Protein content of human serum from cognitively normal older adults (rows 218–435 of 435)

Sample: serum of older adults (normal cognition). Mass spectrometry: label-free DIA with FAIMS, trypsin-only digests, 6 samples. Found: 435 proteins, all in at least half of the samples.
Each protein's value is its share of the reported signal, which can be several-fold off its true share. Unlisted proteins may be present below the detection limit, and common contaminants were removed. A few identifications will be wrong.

| Gene | Accession | Share (ppm) |
| --- | --- | --- |
| IGLV2-23 | P01705 | 46 |
| IGKV1D-33 | P01593 | 46 |
| LYVE1 | Q9Y5Y7 | 46 |
| IGLV2-18 | A0A075B6J9 | 44 |
| IGHD | P01880 | 44 |
| ACTB | P60709 | 44 |
| IGKV1-8 | A0A0C4DH67 | 43 |
| IGHV1-45 | A0A0A0MS14 | 43 |
| CDH5 | P33151 | 43 |
| PROZ | P22891 | 42 |
| FGB | P02675 | 42 |
| IGKV1-27 | A0A075B6S5 | 42 |
| PIGR | P01833 | 39 |
| QSOX1 | O00391 | 39 |
| MMP9 | P14780 | 38 |
| FCGR3A | P08637 | 37 |
| PLTP | P55058 | 37 |
| MMRN1 | Q13201 | 36 |
| CFHR5 | Q9BXR6 | 36 |
| SPARC | P09486 | 36 |
| IGHV1-2 | P23083 | 35 |
| IGKV6D-21 | A0A0A0MT36 | 35 |
| IGLV5-48 | A0A075B6I7 | 34 |
| GAPDH | P04406 | 34 |
| CHL1 | O00533 | 33 |
| COMP | P49747 | 32 |
| TIMP1 | P01033 | 32 |
| WRAP73 | Q9P2S5 | 32 |
| TFRC | P02786 | 31 |
| LRP1 | Q07954 | 31 |
| IGLV10-54 | A0A075B6I4 | 30 |
| FCGBP | Q9Y6R7 | 29 |
| LCAT | P04180 | 28 |
| DBH | P09172 | 28 |
| NCAM1 | P13591 | 26 |
| TGFBI | Q15582 | 25 |
| SPP2 | Q13103 | 25 |
| CST3 | P01034 | 25 |
| HBD | P02042 | 25 |
| CRTAC1 | Q9NQ79 | 25 |
| IL1RAP | Q9NPH3 | 24 |
| IGHV3-38-3 | P0DTE1 | 23 |
| PTPRG | P23470 | 23 |
| SHROOM3 | Q8TF72 | 23 |
| IGHV2-5 | P01817 | 23 |
| FGG | P02679 | 23 |
| VASN | Q6EMK4 | 23 |
| IGFBP5 | P24593 | 22 |
| ANG | P03950 | 22 |
| MASP2 | O00187 | 22 |
| F13A1 | P00488 | 21 |
| SAA1 | P0DJI8 | 21 |
| S100A8 | P05109 | 21 |
| PI16 | Q6UXB8 | 21 |
| PCYOX1 | Q9UHG3 | 20 |
| HSPG2 | P98160 | 19 |
| IGLV3-16 | A0A075B6K0 | 19 |
| PVR | P15151 | 18 |
| CFHR3 | Q02985 | 18 |
| TNXB | P22105 | 18 |
| IGLV3-9 | A0A075B6K5 | 17 |
| VNN1 | O95497 | 17 |
| EFEMP1 | Q12805 | 17 |
| CAMP | P49913 | 17 |
| RNASE4 | P34096 | 17 |
| ADAMTSL4 | Q6UY14 | 17 |
| CD163 | Q86VB7 | 17 |
| IGHV1-24 | A0A0C4DH33 | 17 |
| BST1 | Q10588 | 16 |
| PCOLCE | Q15113 | 16 |
| LCP1 | P13796 | 15 |
| IGFBP6 | P24592 | 15 |
| IGKV2-29 | A2NJV5 | 15 |
| HSP90B1 | P14625 | 15 |
| PON3 | Q15166 | 15 |
| IGKV1D-16 | P01601 | 15 |
| IGHV1-3 | A0A0C4DH29 | 14 |
| VCAM1 | P19320 | 14 |
| ADIPOQ | Q15848 | 14 |
| ANPEP | P15144 | 14 |
| PCSK9 | Q8NBP7 | 14 |
| PEPD | P12955 | 13 |
| APMAP | Q9HDC9 | 13 |
| TKT | P29401 | 13 |
| DSP | P15924 | 13 |
| CTBS | Q01459 | 13 |
| COL18A1 | P39060 | 12 |
| ALDOB | P05062 | 12 |
| IGFBP4 | P22692 | 12 |
| SOD3 | P08294 | 12 |
| ENPP2 | Q13822 | 12 |
| ADAMTS13 | Q76LX8 | 12 |
| RNASE1 | P07998 | 11 |
| MMP2 | P08253 | 11 |
| GP1BA | P07359 | 11 |
| S100A9 | P06702 | 11 |
| DAG1 | Q14118 | 11 |
| IGKV2D-30 | A0A075B6S6 | 11 |
| COLEC11 | Q9BWP8 | 11 |
| MAN1A1 | P33908 | 11 |
| LAMP2 | P13473 | 11 |
| PRDX2 | P32119 | 10 |
| HEG1 | Q9ULI3 | 10 |
| DPP4 | P27487 | 10 |
| IGF1 | P05019 | 9.9 |
| CA1 | P00915 | 9.7 |
| IGLV4-60 | A0A075B6I1 | 9.2 |
| COLEC10 | Q9Y6Z7 | 9.2 |
| CSF1R | P07333 | 9.1 |
| OAF | Q86UD1 | 9.1 |
| ICAM2 | P13598 | 9 |
| COL6A3 | P12111 | 8.8 |
| MCAM | P43121 | 8.8 |
| LTBP1 | Q14766 | 8.7 |
| CTSD | P07339 | 8.6 |
| NRP1 | O14786 | 8.4 |
| PROCR | Q9UNN8 | 8.3 |
| ACTC1 | P68032 | 8.1 |
| ICAM1 | P05362 | 8.1 |
| IGLV3-1 | P01715 | 7.9 |
| ALCAM | Q13740 | 7.9 |
| LILRA3 | Q8N6C8 | 7.8 |
| LBP | P18428 | 7.8 |
| GGH | Q92820 | 7.4 |
| ICOSLG | O75144 | 7.4 |
| PLA2G7 | Q13093 | 7.2 |
| JUP | P14923 | 7 |
| IGFBP7 | Q16270 | 7 |
| RARRES2 | Q99969 | 6.9 |
| HLA-C | P10321 | 6.7 |
| GP5 | P40197 | 6.7 |
| CDH13 | P55290 | 6.6 |
| GSR | P00390 | 6.6 |
| SPARCL1 | Q14515 | 6.4 |
| IGHV3-73 | A0A0B4J1V6 | 6.2 |
| COL6A1 | P12109 | 5.9 |
| PSAP | P07602 | 5.9 |
| IGFBP2 | P18065 | 5.9 |
| SAA2 | P0DJI9 | 5.8 |
| CAT | P04040 | 5.7 |
| FBN1 | P35555 | 5.7 |
| PLXDC2 | Q6UX71 | 5.7 |
| FTL | P02792 | 5.6 |
| GLIPR2 | Q9H4G4 | 5.4 |
| IGKV1-12 | A0A0C4DH73 | 5.4 |
| LDHB | P07195 | 5.2 |
| INHBE | P58166 | 5.2 |
| HSPA5 | P11021 | 5.1 |
| CNTN1 | Q12860 | 5.1 |
| TMSB4X | P62328 | 5 |
| MINPP1 | Q9UNW1 | 5 |
| HYOU1 | Q9Y4L1 | 4.9 |
| PEBP4 | Q96S96 | 4.9 |
| GNPTG | Q9UJJ9 | 4.8 |
| PFN1 | P07737 | 4.7 |
| CDH1 | P12830 | 4.7 |
| SLC3A2 | P08195 | 4.6 |
| CST6 | Q15828 | 4.5 |
| CCL14 | Q16627 | 4.5 |
| IGF2R | P11717 | 4.3 |
| SRGN | P10124 | 4.3 |
| TXN | P10599 | 4.3 |
| VCL | P18206 | 4.1 |
| CPQ | Q9Y646 | 4 |
| SCGB3A1 | Q96QR1 | 3.9 |
| CTSS | P25774 | 3.9 |
| PTPRJ | Q12913 | 3.9 |
| F7 | P08709 | 3.8 |
| FCGR2A | P12318 | 3.8 |
| CD248 | Q9HCU0 | 3.7 |
| APP | P05067 | 3.7 |
| LAMP1 | P11279 | 3.6 |
| CD99 | P14209 | 3.6 |
| CDH2 | P19022 | 3.5 |
| DSG2 | Q14126 | 3.5 |
| BASP1 | P80723 | 3.5 |
| ENO1 | P06733 | 3.5 |
| ITGB1 | P05556 | 3.5 |
| C1QTNF3 | Q9BXJ4 | 3.4 |
| COL1A2 | P08123 | 3.4 |
| IGLV3-12 | A0A075B6K2 | 3.4 |
| MEGF8 | Q7Z7M0 | 3.3 |
| DKK3 | Q9UBP4 | 3.3 |
| IGHV3-20 | A0A0C4DH32 | 3.2 |
| CTSB | P07858 | 3.2 |
| SSC5D | A1L4H1 | 3.1 |
| CR2 | P20023 | 3.1 |
| SFTPB | P07988 | 3 |
| CCDC126 | Q96EE4 | 3 |
| INHBC | P55103 | 2.9 |
| KIT | P10721 | 2.8 |
| SLPI | P03973 | 2.8 |
| LCN2 | P80188 | 2.7 |
| ALDOA | P04075 | 2.7 |
| LDHA | P00338 | 2.7 |
| IGHV1-46 | P01743 | 2.6 |
| OLFM1 | Q99784 | 2.4 |
| CALR | P27797 | 2.4 |
| YWHAB | P31946 | 2.2 |
| LEAP2 | Q969E1 | 2.1 |
| THBS4 | P35443 | 1.9 |
| CD59 | P13987 | 1.9 |
| CD93 | Q9NPY3 | 1.9 |
| FUCA2 | Q9BTY2 | 1.9 |
| CCL5 | P13501 | 1.8 |
| PAM | P19021 | 1.7 |
| MAN2A1 | Q16706 | 1.7 |
| PRG2 | P13727 | 1.7 |
| IGLV5-37 | A0A075B6J1 | 1.7 |
| CADM1 | Q9BY67 | 1.7 |
| OGN | P20774 | 1.7 |
| MFAP5 | Q13361 | 1.5 |
| IL18BP | O95998 | 1.3 |
| H2AC11 | P0C0S8 | 1 |
| MPO | P05164 | 0.96 |
| DPEP2 | Q9H4A9 | 0.67 |
| ARG1 | P05089 | 0.66 |
| PF4V1 | P10720 | 0.59 |